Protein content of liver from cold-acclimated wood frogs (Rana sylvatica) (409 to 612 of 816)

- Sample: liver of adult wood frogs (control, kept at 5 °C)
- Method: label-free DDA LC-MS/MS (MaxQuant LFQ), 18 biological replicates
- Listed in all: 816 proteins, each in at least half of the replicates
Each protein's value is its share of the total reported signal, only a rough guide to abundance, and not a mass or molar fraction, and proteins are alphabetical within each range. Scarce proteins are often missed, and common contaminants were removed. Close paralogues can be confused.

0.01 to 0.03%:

| gene or accession | protein |
| --- | --- |
| A0A2G9NBA8 | Carbonic anhydrase |
| A0A2G9P4C3 | Tubulin beta chain |
| A0A2G9P5A4 | 26S proteasome non-ATPase regulatory subunit 5 |
| A0A2G9PGS6 | Tricarboxylate transport protein, mitochondrial |
| A0A2G9Q1K9 | DH domain-containing protein |
| A0A2G9Q7W9 | Uncharacterized protein |
| A0A2G9QES0 | 60S ribosomal protein L17 |
| A0A2G9QKX5 | MOSC domain-containing protein |
| A0A2G9R3C3 | Eukaryotic translation initiation factor 6 |
| A0A2G9R7Y0 | H(+)-transporting two-sector ATPase |
| A0A2G9R9S0 | ADH_zinc_N domain-containing protein |
| A0A2G9RBV1 | C-type lectin domain-containing protein |
| A0A2G9RGX9 | Protein kinase C and casein kinase substrate in neurons protein 2 |
| A0A2G9RI97 | RNA-binding protein EWS |
| A0A2G9RIW4 | Hydroxyacylglutathione hydrolase, mitochondrial |
| A0A2G9RMQ1 | Caldesmon |
| A0A2G9RRV8 | L-fucose kinase |
| A0A2G9RSK7 | 60S ribosomal protein L9 |
| A0A2G9RV62 | Propionyl-CoA carboxylase beta chain, mitochondrial |
| A0A2G9S154 | GMPS ATP-PPase domain-containing protein |
| A0A2G9S1E0 | ATP synthase F1 subunit gamma |
| A0A2G9S1U3 | PDZ GRASP-type domain-containing protein |
| A0A2G9S2F1 | ETF_alpha domain-containing protein |
| A0A2G9S2W3 | AB hydrolase-1 domain-containing protein |
| A0A2G9S3K7 | Oxoglutarate dehydrogenase (succinyl-transferring) |
| A0A2G9S4C4 | Septin-type G domain-containing protein |
| A0A2G9S6D9 | 2-deoxy-D-ribose 5-phosphate aldolase |
| A0A2G9S6I7 | Venom factor |
| A0A2G9S7K6 | S10_plectin domain-containing protein |
| A0A2G9SA88 | K Homology domain-containing protein |
| A0A2G9SB62 | Myosin_tail_1 domain-containing protein |
| A0A2G9SF36 | Splicing factor 3B subunit 3 |
| A0A2G9SGG8 | COP9 signalosome complex subunit 4 |
| A0A2G9SHL7 | SH3 domain-containing protein |
| A0A2G9SHL8 | Phytanoyl-CoA dioxygenase domain-containing protein 1 |
| A0A2G9SKG6 | Prefoldin subunit 3 |
| A0A2G9SKI1 | Flotillin |
| A0A2G9SKZ1 | DAZ-associated protein 1 |
| A0A2G9SL87 | Tankyrase_bdg_C domain-containing protein |
| A0A2G9SM44 | Inner-ear cytokeratin |
| AB205_0000090 | Glycine cleavage system P protein |
| AB205_0000450 | Ras-related protein Rab-14 |
| AB205_0007430 | Trans-1,2-dihydrobenzene-1,2-diol dehydrogenase |
| AB205_0007680 | AP1B1 protein |
| AB205_0012110 | Calponin-homology (CH) domain-containing protein |
| AB205_0013570 | Sorting nexin-2 |
| AB205_0015150 | Thiolase_N domain-containing protein |
| AB205_0015670 | Glycine--tRNA ligase |
| AB205_0015900 | GOLD domain-containing protein |
| AB205_0018860 | Glycerate kinase |
| AB205_0030350 | Anion exchange protein |
| AB205_0031320 | CSD domain-containing protein |
| AB205_0036380 | Cytochrome c oxidase subunit NDUFA4 |
| AB205_0037060 | FumaraseC_C domain-containing protein |
| AB205_0037690 | Melibiase_2_C domain-containing protein |
| AB205_0039930 | Filamin-A |
| AB205_0039940 | Filamin-B |
| AB205_0041210 | Calponin-homology (CH) domain-containing protein |
| AB205_0041380 | IF rod domain-containing protein |
| AB205_0045440 | Calponin-homology (CH) domain-containing protein |
| AB205_0047450 | RRM domain-containing protein |
| AB205_0048090 | Anaphylatoxin-like domain-containing protein |
| AB205_0049250 | UBX domain-containing protein |
| AB205_0050330 | Sulfotransferase |
| AB205_0052430 | Ig-like domain-containing protein |
| AB205_0055060 | 40S ribosomal protein S24 |
| AB205_0061010 | Uncharacterized protein |
| AB205_0061980 | TIP120 domain-containing protein |
| AB205_0064680 | Uncharacterized protein |
| AB205_0066400 | Calcium-binding mitochondrial carrier protein Aralar2 |
| AB205_0069800 | Serine/threonine-protein phosphatase |
| AB205_0070870 | Phospholipase B-like |
| AB205_0071680 | Short/branched chain specific acyl-CoA dehydrogenase, mitochondrial |
| AB205_0071820 | Large ribosomal subunit protein uL10 |
| AB205_0075540 | 40S ribosomal protein S13 |
| AB205_0077030 | ADP-ribosylation factor 3 |
| AB205_0077490 | Electron transfer flavoprotein-ubiquinone oxidoreductase |
| AB205_0078180 | Vacuolar protein sorting-associated protein 35 |
| AB205_0079460 | ADP/ATP translocase |
| AB205_0080470 | Aminotran_1_2 domain-containing protein |
| AB205_0080800 | Uncharacterized protein |
| AB205_0081060 | SH3 domain-containing protein |
| AB205_0082770 | 6-pyruvoyl tetrahydrobiopterin synthase |
| AB205_0082790 | PSMD12/CSN4-like N-terminal domain-containing protein |
| AB205_0083150 | rRNA 2'-O-methyltransferase fibrillarin |
| AB205_0083450 | Peptidase_M24 domain-containing protein |
| AB205_0083470 | Uncharacterized protein |
| AB205_0086380 | K Homology domain-containing protein |
| AB205_0088130 | STI1 domain-containing protein |
| AB205_0089470 | Non-specific serine/threonine protein kinase |
| AB205_0094790 | Seryl-tRNA synthetase |
| AB205_0099260 | Pentraxin (PTX) domain-containing protein |
| AB205_0099820 | ubiquitinyl hydrolase 1 |
| AB205_0100560 | B30.2/SPRY domain-containing protein |
| AB205_0100700 | CYTOSOL_AP domain-containing protein |
| AB205_0102860 | Uncharacterized protein |
| AB205_0110650 | USP domain-containing protein |
| AB205_0111260 | Aldo_ket_red domain-containing protein |
| AB205_0114360 | NAD_binding_1 domain-containing protein |
| AB205_0115660 | Ras-GAP domain-containing protein |
| AB205_0116160 | Ethanolamine-phosphate phospho-lyase |
| AB205_0118960 | Oxoglutarate dehydrogenase (succinyl-transferring) |
| AB205_0121120 | A_deaminase domain-containing protein |
| AB205_0122140 | Sulfotransferase |
| AB205_0125590 | Uncharacterized protein |
| AB205_0126150 | LRRcap domain-containing protein |
| AB205_0126460 | Phosphogluconate dehydrogenase (NADP(+)-dependent, decarboxylating) |
| AB205_0126920 | KOW domain-containing protein |
| AB205_0128010 | Fructose-bisphosphate aldolase |
| AB205_0129180 | Phosphatase 2A Regulatory Subunit A helical domain-containing protein |
| AB205_0129340 | Ribosomal protein L5 eukaryotic C-terminal domain-containing protein |
| AB205_0129480 | type I protein arginine methyltransferase |
| AB205_0131010 | Amidohydro-rel domain-containing protein |
| AB205_0132330 | Uncharacterized protein |
| AB205_0132510 | Small ribosomal subunit protein uS11 |
| AB205_0133180 | AAA domain-containing protein |
| AB205_0133360 | Uncharacterized protein |
| AB205_0134080 | NIPSNAP domain-containing protein |
| AB205_0135770 | Glucose-methanol-choline oxidoreductase N-terminal domain-containing protein |
| AB205_0135860 | Tumor protein D54 |
| AB205_0135900 | ADP-ribosylarginine hydrolase |
| AB205_0136200 | Proteasome subunit beta type-9 |
| AB205_0136210 | Proteasome subunit beta |
| AB205_0138770 | Septin-type G domain-containing protein |
| AB205_0139310 | 60S ribosomal protein L3 |
| AB205_0140310 | Serine/arginine-rich splicing factor 9 |
| AB205_0144270 | Coatomer_WDAD domain-containing protein |
| AB205_0144970 | Adseverin |
| AB205_0144990 | PHB domain-containing protein |
| AB205_0145280 | Adaptin_N domain-containing protein |
| AB205_0151820 | Importin subunit beta-1/Transportin-1-like TPR repeats domain-containing protein |
| AB205_0153180 | PCI domain-containing protein |
| AB205_0153340 | Ig-like domain-containing protein |
| AB205_0153660 | S-methyl-5-thioribose-1-phosphate isomerase |
| AB205_0153680 | K Homology domain-containing protein |
| AB205_0156410 | NACHT domain-containing protein |
| AB205_0156680 | RRM domain-containing protein |
| AB205_0157800 | Glycoside hydrolase family 31 N-terminal domain-containing protein |
| AB205_0159140 | Uncharacterized protein |
| AB205_0160490 | GATOR complex protein SEC13 |
| AB205_0161660 | Vacuolar proton pump subunit B |
| AB205_0162570 | 2-oxoacid_dh domain-containing protein |
| AB205_0167780 | D-isomer specific 2-hydroxyacid dehydrogenase NAD-binding domain-containing protein |
| AB205_0172350 | Acidic leucine-rich nuclear phosphoprotein 32 family member |
| AB205_0177890 | UDP-glucuronosyltransferase |
| AB205_0179270 | Cytochrome c oxidase polypeptide Va |
| AB205_0179320 | RRM domain-containing protein |
| AB205_0179500 | Glyoxalase domain-containing protein 4 |
| AB205_0181450 | Coproporphyrinogen oxidase |
| AB205_0181500 | Myosin motor domain-containing protein |
| AB205_0183950 | Ras-related protein Rab-1A |
| AB205_0184550 | Uncharacterized protein |
| AB205_0185270 | Cytochrome P450 2G1 |
| AB205_0187180 | MHD domain-containing protein |
| AB205_0187980 | RS4 protein |
| AB205_0188290 | 2-phospho-D-glycerate hydro-lyase |
| AB205_0189560 | Adaptin_N domain-containing protein |
| AB205_0190680 | ATP-dependent Clp protease proteolytic subunit |
| AB205_0192210 | Isochorismatase domain-containing protein |
| AB205_0194550 | Cytochrome P450 2G1 |
| AB205_0195300 | ENTH domain-containing protein |
| AB205_0199220 | Heat shock 70 kDa protein 4 |
| AB205_0199510 | DAO domain-containing protein |
| AB205_0204920 | Galectin |
| AB205_0206890 | Uncharacterized protein |
| AB205_0208260 | 40S ribosomal protein S7 |
| AB205_0208860 | 26S proteasome regulatory subunit 4 |
| AB205_0209700 | Eukaryotic translation initiation factor 3 subunit A |
| AB205_0210890 | Actin-related protein 3 |
| AB205_0210930 | RNA helicase |
| AB205_0214140 | Uncharacterized protein |
| AB205_0216160 | Glucose-6-phosphate 1-dehydrogenase |
| AB205_0217390 | B2-adapt-app_C domain-containing protein |
| AB205_0217690 | PX domain-containing protein |
| AB205_0217880 | SERPIN domain-containing protein |
| AB205_0218260 | Carn_acyltransf domain-containing protein |
| AB205_0220270 | PH domain-containing protein |
| ACADS | Short-chain specific acyl-CoA dehydrogenase, mitochondrial |
| ACPM | Acyl carrier protein |
| ATP1A1 | Sodium potassium ATPase alpha subunit 1 |
| C1C3Y8 | Coactosin-like protein |
| C1C413 | 4a-hydroxytetrahydrobiopterin dehydratase |
| C1C4C1 | Ribonucloprotein |
| C1C4F9 | ATP synthase subunit s, mitochondrial |
| C1C4J7 | DnaJ homolog subfamily C member 12 |
| C1C4N7 | Ras-related protein Rab-5B |
| C1C4Z9 | Transcription factor BTF3 |
| C1C519 | Peptidyl-prolyl cis-trans isomerase |
| MTCH2 | Mitochondrial carrier homolog 2 |
| Myo1c | Unconventional myosin-Ic |
| P00024 | Cytochrome c |
| PA1B3 | Platelet-activating factor acetylhydrolase IB subunit gamma |
| PIMT | Protein-L-isoaspartateD-aspartate O-methyltransferase |
| prxl2b | Prostamide/prostaglandin F synthase |
| Q91301 | Myosin II nonmuscle |
| RBM4B | RNA-binding protein 4B |
| SDHAF2 | Succinate dehydrogenase assembly factor 2, mitochondrial |
| SIRT5 | NAD-dependent protein deacylase sirtuin-5, mitochondrial |
| SNRPA | U1 small nuclear ribonucleoprotein A |
| ST6B1 | Sulfotransferase |
| TBCA | Tubulin-specific chaperone A |
| TSSC4 | Protein TSSC4 |
| USMG5 | Up-regulated during skeletal muscle growth protein 5 |
| VPS29 | Vacuolar protein sorting-associated protein 29 |